## LOC123183165, Aspartic proteinase, Triticum aestivum

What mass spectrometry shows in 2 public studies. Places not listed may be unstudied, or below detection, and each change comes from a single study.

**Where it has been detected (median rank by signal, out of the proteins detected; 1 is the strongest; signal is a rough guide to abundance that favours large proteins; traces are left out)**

  root — #66 of 6100 (1 study)
  leaf — #230 of 4100 (1 study)

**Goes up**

  drought (20% PEG-6000, 8 days) vs control — leaves of hydroponically grown wheat seedlings (cultivar Leningradskaya 6) — 1.8x (n=3)